**zgc:109753 (Fish-egg lectin-like isoform X1), Danio rerio**

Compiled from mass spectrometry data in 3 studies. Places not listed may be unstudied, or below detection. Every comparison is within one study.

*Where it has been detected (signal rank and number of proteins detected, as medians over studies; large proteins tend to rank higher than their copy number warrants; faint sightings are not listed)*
• embryo [rank 320 of 3800 (1 study)]
• larval trunk [rank 1900 of 6800 (1 study)]
• PAC2 cells [rank 4300 of 6400 (1 study)]